6-keto-PGF1alpha

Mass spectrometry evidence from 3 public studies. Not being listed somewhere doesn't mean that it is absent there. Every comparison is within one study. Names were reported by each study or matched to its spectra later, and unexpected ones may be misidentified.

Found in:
liver (Homo sapiens); 1 study
blood plasma (Homo sapiens); 1 study
blood (Homo sapiens); 1 study
spleen (Mus musculus); 1 study

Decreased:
spleen of adult mice; myocardial infarction (3 days) vs sham: 1.6-fold (n=9)